## Danio rerio sgca, Sarcoglycan, alpha

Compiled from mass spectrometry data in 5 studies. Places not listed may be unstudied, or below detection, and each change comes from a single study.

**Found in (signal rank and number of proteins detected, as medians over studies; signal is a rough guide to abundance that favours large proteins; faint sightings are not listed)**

- larval trunk  #2000 of 5700 (1 study)
- larva  #1600 of 3700 (2 studies, 760 to 2500)
- embryo  #3400 of 7700 (1 study)
- ventricle  #3100 of 5000 (1 study)